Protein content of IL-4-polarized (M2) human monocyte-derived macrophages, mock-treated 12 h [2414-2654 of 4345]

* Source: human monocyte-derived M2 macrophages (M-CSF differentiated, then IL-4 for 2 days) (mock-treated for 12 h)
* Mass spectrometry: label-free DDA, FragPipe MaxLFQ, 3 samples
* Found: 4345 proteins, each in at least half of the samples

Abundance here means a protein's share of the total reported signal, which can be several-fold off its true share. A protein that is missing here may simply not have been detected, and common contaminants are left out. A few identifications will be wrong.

PRRC2C (Protein PRRC2C): 34 ppm; GALNT7 (N-acetylgalactosaminyltransferase 7): 34 ppm; PCBD1 (Pterin-4-alpha-carbinolamine dehydratase): 34 ppm; REEP4 (Receptor expression-enhancing protein 4): 34 ppm; DAP3 (Small ribosomal subunit protein mS29): 34 ppm; AGTRAP (Type-1 angiotensin II receptor-associated protein): 34 ppm; TRAPPC4 (Trafficking protein particle complex subunit 4): 34 ppm; STAT2 (Signal transducer and activator of transcription 2): 33 ppm; PRPF6 (Pre-mRNA-processing factor 6): 33 ppm; IDE (Insulin-degrading enzyme): 33 ppm; RNF20 (E3 ubiquitin-protein ligase BRE1A): 33 ppm; UCHL5 (Ubiquitin carboxyl-terminal hydrolase isozyme L5): 33 ppm; MAPKAPK2 (MAP kinase-activated protein kinase 2): 33 ppm; CLPX (ATP-dependent clpX-like chaperone, mitochondrial): 33 ppm; DFFA (DNA fragmentation factor subunit alpha): 33 ppm; FIP1L1 (Pre-mRNA 3'-end-processing factor FIP1): 33 ppm; SNX4 (Sorting nexin-4): 33 ppm; EMC8 (ER membrane protein complex subunit 8): 33 ppm; ALDH6A1 (Methylmalonate-semialdehyde/malonate-semialdehyde dehydrogenase [acylating], mitochondrial): 33 ppm; IKBIP (Inhibitor of nuclear factor kappa-B kinase-interacting protein): 33 ppm; WBP2 (WW domain-binding protein 2): 33 ppm; DOP1B (Protein DOP1B): 33 ppm; SYAP1 (Synapse-associated protein 1): 33 ppm; TRAPPC12 (Trafficking protein particle complex subunit 12): 33 ppm; ABCB7 (Iron-sulfur clusters transporter ABCB7, mitochondrial): 33 ppm.
PPP2R2A (Serine/threonine-protein phosphatase 2A 55 kDa regulatory subunit B alpha isoform): 33 ppm; BRCC3 (Lys-63-specific deubiquitinase BRCC36): 33 ppm; RPRD1B (Regulation of nuclear pre-mRNA domain-containing protein 1B): 33 ppm; NHLRC2 (NHL repeat-containing protein 2): 33 ppm; CHORDC1 (Cysteine and histidine-rich domain-containing protein 1): 33 ppm; RNF185 (E3 ubiquitin-protein ligase RNF185): 33 ppm; PPM1B (Protein phosphatase 1B): 33 ppm; YIPF5 (Protein YIPF5): 33 ppm; SNX12 (Sorting nexin-12): 33 ppm; GIMAP1 (GTPase IMAP family member 1): 33 ppm; CCDC9 (Coiled-coil domain-containing protein 9): 33 ppm; TSC22D4 (TSC22 domain family protein 4): 33 ppm; STX18 (Syntaxin-18): 33 ppm; GGA1 (ADP-ribosylation factor-binding protein GGA1): 33 ppm; TCF25 (Ribosome quality control complex subunit TCF25): 33 ppm; RNASE6 (Ribonuclease K6): 33 ppm; REEP3 (Receptor expression-enhancing protein 3): 33 ppm; FCN1 (Ficolin-1): 33 ppm; NDUFB7 (NADH dehydrogenase [ubiquinone] 1 beta subcomplex subunit 7): 33 ppm; PQBP1 (Polyglutamine-binding protein 1): 33 ppm; PIN1 (Peptidyl-prolyl cis-trans isomerase NIMA-interacting 1): 33 ppm; FCGR3A (Low affinity immunoglobulin gamma Fc region receptor III-A): 33 ppm; BROX (BRO1 domain-containing protein BROX): 33 ppm; POTEF (POTE ankyrin domain family member F): 33 ppm, seen in 2 of 3; TGFBI (Transforming growth factor-beta-induced protein ig-h3): 33 ppm.
ETFDH (Electron transfer flavoprotein-ubiquinone oxidoreductase, mitochondrial): 33 ppm; JTB (Protein JTB): 33 ppm; C2CD5 (C2 domain-containing protein 5): 32 ppm; ERAP2 (Endoplasmic reticulum aminopeptidase 2): 32 ppm; PPP6C (Serine/threonine-protein phosphatase 6 catalytic subunit): 32 ppm; VBP1 (Prefoldin subunit 3): 32 ppm; POGLUT1 (Protein O-glucosyltransferase 1): 32 ppm; KPNA3 (Importin subunit alpha-4): 32 ppm; ROMO1 (Reactive oxygen species modulator 1): 32 ppm; NDUFS5 (NADH dehydrogenase [ubiquinone] iron-sulfur protein 5): 32 ppm; SDF2 (Stromal cell-derived factor 2): 32 ppm; RAB43 (Ras-related protein Rab-43): 32 ppm; MAPK3 (Mitogen-activated protein kinase 3): 32 ppm; MTCH1 (Mitochondrial carrier homolog 1): 32 ppm; PKN1 (Serine/threonine-protein kinase N1): 32 ppm; C11orf54 (Ester hydrolase C11orf54): 32 ppm; GTPBP4 (GTP-binding protein 4): 32 ppm; HINT2 (Adenosine 5'-monophosphoramidase HINT2): 32 ppm; CNBP (CCHC-type zinc finger nucleic acid binding protein): 32 ppm; SMARCA4 (SWI/SNF-related matrix-associated actin-dependent regulator of chromatin subfamily A member 4): 32 ppm; GSTM1 (Glutathione S-transferase Mu 1): 32 ppm; GTF2F1 (General transcription factor IIF subunit 1): 32 ppm; VTI1A (Vesicle transport through interaction with t-SNAREs homolog 1A): 32 ppm; TMED1 (Transmembrane emp24 domain-containing protein 1): 32 ppm; PPBP (Platelet basic protein): 32 ppm.
PLEKHB2 (Pleckstrin homology domain-containing family B member 2): 32 ppm; AIP (AH receptor-interacting protein): 32 ppm; ZC3H15 (Zinc finger CCCH domain-containing protein 15): 32 ppm; ENOSF1 (Mitochondrial enolase superfamily member 1): 32 ppm; TTYH2 (Protein tweety homolog 2): 32 ppm; ABHD3 (Phospholipase ABHD3): 32 ppm; ROCK1 (Rho-associated protein kinase 1): 32 ppm; PPP3R1 (Calcineurin subunit B type 1): 31 ppm; GLYR1 (Cytokine-like nuclear factor N-PAC): 31 ppm; PDP1 ([Pyruvate dehydrogenase [acetyl-transferring]]-phosphatase 1, mitochondrial): 31 ppm; CRKL (Crk-like protein): 31 ppm; DDAH2 (Putative hydrolase DDAH2): 31 ppm; PARVB (Beta-parvin): 31 ppm; SLC1A5 (Neutral amino acid transporter B(0)): 31 ppm; CLCN5 (H(+)/Cl(-) exchange transporter 5): 31 ppm; ITPA (Inosine triphosphate pyrophosphatase): 31 ppm; SERF2 (Small EDRK-rich factor 2): 31 ppm; AIDA (Axin interactor, dorsalization-associated protein): 31 ppm; DTX3L (E3 ubiquitin-protein ligase DTX3L): 31 ppm; CHERP (Calcium homeostasis endoplasmic reticulum protein): 31 ppm; COMMD9 (COMM domain-containing protein 9): 31 ppm; SKIC8 (Superkiller complex protein 8): 31 ppm; ENSA (Alpha-endosulfine): 31 ppm; GSDMD (Gasdermin-D): 31 ppm; PARP9 (Protein mono-ADP-ribosyltransferase PARP9): 31 ppm.
NAT10 (RNA cytidine acetyltransferase): 31 ppm; RASSF2 (Ras association domain-containing protein 2): 31 ppm; CUL5 (Cullin-5): 31 ppm; GIGYF2 (GRB10-interacting GYF protein 2): 31 ppm; EIF2B4 (Translation initiation factor eIF2B subunit delta): 31 ppm; LHFPL2 (LHFPL tetraspan subfamily member 2 protein): 31 ppm; PRKACB (cAMP-dependent protein kinase catalytic subunit beta): 31 ppm; ROCK2 (Rho-associated protein kinase 2): 31 ppm; HSD11B1 (11-beta-hydroxysteroid dehydrogenase 1): 31 ppm; AK3 (GTP:AMP phosphotransferase AK3, mitochondrial): 31 ppm; TES (Testin): 31 ppm; ADCY7 (Adenylate cyclase type 7): 31 ppm; FAM114A2 (Protein FAM114A2): 31 ppm; YIF1B (Protein YIF1B): 31 ppm; DMXL2 (DmX-like protein 2): 31 ppm; TUBG1 (Tubulin gamma-1 chain): 31 ppm; ITFG1 (T-cell immunomodulatory protein): 30 ppm; DPY30 (Protein dpy-30 homolog): 30 ppm; KMO (Kynurenine 3-monooxygenase): 30 ppm; DPP4 (Dipeptidyl peptidase 4): 30 ppm; PAG1 (Phosphoprotein associated with glycosphingolipid-enriched microdomains 1): 30 ppm; COPS5 (COP9 signalosome complex subunit 5): 30 ppm; SCFD2 (Sec1 family domain-containing protein 2): 30 ppm; ASAP1 (Arf-GAP with SH3 domain, ANK repeat and PH domain-containing protein 1): 30 ppm; VPS33B (Vacuolar protein sorting-associated protein 33B): 30 ppm.
DAGLB (Diacylglycerol lipase-beta): 30 ppm; CRK (Adapter molecule crk): 30 ppm; PDE4DIP (Myomegalin): 30 ppm; NUDT21 (Cleavage and polyadenylation specificity factor subunit 5): 30 ppm; OPTN (Optineurin): 30 ppm; C6orf47 (Uncharacterized protein C6orf47): 30 ppm; SPI1 (Transcription factor PU.1): 30 ppm; CCDC6 (Coiled-coil domain-containing protein 6): 30 ppm; B4GALT1 (Beta-1,4-galactosyltransferase 1): 30 ppm; EMC4 (ER membrane protein complex subunit 4): 30 ppm; STARD3 (StAR-related lipid transfer protein 3): 30 ppm, seen in 2 of 3; GLIPR1 (Glioma pathogenesis-related protein 1): 30 ppm; OSBP (Oxysterol-binding protein 1): 30 ppm; FMNL2 (Formin-like protein 2): 30 ppm; GORASP1 (Golgi reassembly-stacking protein 1): 30 ppm; CSNK1A1 (Casein kinase I isoform alpha): 30 ppm; RNF5 (E3 ubiquitin-protein ligase RNF5): 30 ppm; UBE2Z (Ubiquitin-conjugating enzyme E2 Z): 30 ppm; PAPSS2 (Bifunctional 3'-phosphoadenosine 5'-phosphosulfate synthase 2): 30 ppm; EMC3 (ER membrane protein complex subunit 3): 30 ppm; NTAN1 (Protein N-terminal asparagine amidohydrolase): 30 ppm; RAB29 (Ras-related protein Rab-7L1): 30 ppm; MTOR (Serine/threonine-protein kinase mTOR): 30 ppm; ELANE (Neutrophil elastase): 30 ppm; TWF1 (Twinfilin-1): 30 ppm.
HTT (Huntingtin): 30 ppm; STAT3 (Signal transducer and activator of transcription 3): 30 ppm; HIDE1 (Protein HIDE1): 30 ppm; TNPO3 (Transportin-3): 30 ppm; MTHFD2 (Bifunctional methylenetetrahydrofolate dehydrogenase/cyclohydrolase, mitochondrial): 30 ppm; RABGGTB (Geranylgeranyl transferase type-2 subunit beta): 30 ppm; GABARAPL2 (Gamma-aminobutyric acid receptor-associated protein-like 2): 30 ppm; UBE2J1 (Ubiquitin-conjugating enzyme E2 J1): 30 ppm; SLC33A1 (Acetyl-coenzyme A transporter 1): 30 ppm; ACP3 (Prostatic acid phosphatase): 29 ppm; BCCIP (BRCA2 and CDKN1A-interacting protein): 29 ppm; MRPL4 (Large ribosomal subunit protein uL4m): 29 ppm; FAM50A (Protein FAM50A): 29 ppm; GPR107 (Protein GPR107): 29 ppm; TM6SF1 (Transmembrane 6 superfamily member 1): 29 ppm; YIPF3 (Protein YIPF3): 29 ppm; WBP11 (WW domain-binding protein 11): 29 ppm; SLC35B2 (Adenosine 3'-phospho 5'-phosphosulfate transporter 1): 29 ppm; MECP2 (Methyl-CpG-binding protein 2): 29 ppm; CHMP3 (Charged multivesicular body protein 3): 29 ppm; OSBPL1A (Oxysterol-binding protein-related protein 1): 29 ppm; METAP1 (Methionine aminopeptidase 1): 29 ppm; GALC (Galactocerebrosidase): 29 ppm; CTPS1 (CTP synthase 1): 29 ppm; TMEM87B (Transmembrane protein 87B): 29 ppm.
HOOK3 (Protein Hook homolog 3): 29 ppm; SLC9A1 (Sodium/hydrogen exchanger 1): 29 ppm; TXLNA (Alpha-taxilin): 29 ppm; U2SURP (U2 snRNP-associated SURP motif-containing protein): 29 ppm; CLCC1 (Chloride channel CLIC-like protein 1): 29 ppm; CRYBG1 (Beta/gamma crystallin domain-containing protein 1): 29 ppm; CHMP1B (Charged multivesicular body protein 1b): 29 ppm; COQ5 (2-methoxy-6-polyprenyl-1,4-benzoquinol methylase, mitochondrial): 29 ppm; NMI (N-myc-interactor): 29 ppm; ETV6 (Transcription factor ETV6): 29 ppm; SRGN (Serglycin): 29 ppm; TMEM126A (Transmembrane protein 126A): 29 ppm; PRPS1 (Ribose-phosphate pyrophosphokinase 1): 29 ppm; MIA2 (Melanoma inhibitory activity protein 2): 29 ppm; POLDIP3 (Polymerase delta-interacting protein 3): 29 ppm; UBE2K (Ubiquitin-conjugating enzyme E2 K): 29 ppm; DDX3Y (ATP-dependent RNA helicase DDX3Y): 29 ppm; SIGMAR1 (Sigma non-opioid intracellular receptor 1): 29 ppm; FES (Tyrosine-protein kinase Fes/Fps): 29 ppm; RNF130 (E3 ubiquitin-protein ligase RNF130): 29 ppm; DNAJC11 (DnaJ homolog subfamily C member 11): 29 ppm; RABEP1 (Rab GTPase-binding effector protein 1): 29 ppm; CHUK (Inhibitor of nuclear factor kappa-B kinase subunit alpha): 29 ppm; MRPL46 (Large ribosomal subunit protein mL46): 29 ppm; PARP1 (Poly [ADP-ribose] polymerase 1): 29 ppm.
GALK1 (Galactokinase): 29 ppm; CUX1 (Protein CASP): 29 ppm; LRCH1 (Leucine-rich repeat and calponin homology domain-containing protein 1): 29 ppm; LGALS3BP (Galectin-3-binding protein): 29 ppm; DBT (Lipoamide acyltransferase component of branched-chain alpha-keto acid dehydrogenase complex, mitochondrial): 29 ppm; GMPS (GMP synthase [glutamine-hydrolyzing]): 29 ppm; VPS11 (Vacuolar protein sorting-associated protein 11 homolog): 29 ppm; ECPAS (Proteasome adapter and scaffold protein ECM29): 29 ppm; ARFGAP1 (ADP-ribosylation factor GTPase-activating protein 1): 29 ppm; JAK1 (Tyrosine-protein kinase JAK1): 29 ppm; SULT1A3 (Sulfotransferase 1A3): 29 ppm; AGAP3 (Arf-GAP with GTPase, ANK repeat and PH domain-containing protein 3): 29 ppm; MRAS (Ras-related protein M-Ras): 29 ppm; GCLC (Glutamate--cysteine ligase catalytic subunit): 29 ppm; SPART (Spartin): 29 ppm; LACTB2 (Endoribonuclease LACTB2): 29 ppm; RPL26L1 (Ribosomal protein uL24-like): 29 ppm, seen in 2 of 3; LGALS8 (Galectin-8): 29 ppm; GSAP (Gamma-secretase-activating protein): 29 ppm, seen in 2 of 3; PLXDC2 (Plexin domain-containing protein 2): 28 ppm; CD300LF (CMRF35-like molecule 1): 28 ppm; GPRIN3 (G protein-regulated inducer of neurite outgrowth 3): 28 ppm; UFM1 (Ubiquitin-fold modifier 1): 28 ppm; PHF5A (PHD finger-like domain-containing protein 5A): 28 ppm; VMP1 (Vacuole membrane protein 1): 28 ppm.
IK (Protein Red): 28 ppm; PGM3 (Phosphoacetylglucosamine mutase): 28 ppm; ANO10 (Anoctamin-10): 28 ppm; SLTM (SAFB-like transcription modulator): 28 ppm; ATP6V0A2 (V-type proton ATPase 116 kDa subunit a 2): 28 ppm; SLC12A9 (Solute carrier family 12 member 9): 28 ppm; PSEN1 (Presenilin-1): 28 ppm; RELA (Transcription factor p65): 28 ppm; PCNP (PEST proteolytic signal-containing nuclear protein): 28 ppm; NAA15 (N-alpha-acetyltransferase 15, NatA auxiliary subunit): 28 ppm; PRNP (Major prion protein): 28 ppm; CLN3 (Battenin): 28 ppm; TCOF1 (Treacle protein): 28 ppm; TCEAL3 (Transcription elongation factor A protein-like 3): 28 ppm; ATG5 (Autophagy protein 5): 28 ppm; WDR7 (WD repeat-containing protein 7): 28 ppm.